RXRB, Retinoic acid receptor RXR-beta in Sus scrofa

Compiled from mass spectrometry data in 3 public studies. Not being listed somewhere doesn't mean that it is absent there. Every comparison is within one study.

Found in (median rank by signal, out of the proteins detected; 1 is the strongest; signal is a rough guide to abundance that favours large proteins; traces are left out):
  granulosa cells | rank 820 of 4300 (1 study)
  pancreas | rank 4000 of 6900 (1 study)
  pancreatic ductal organoids | rank 5400 of 8300 (1 study)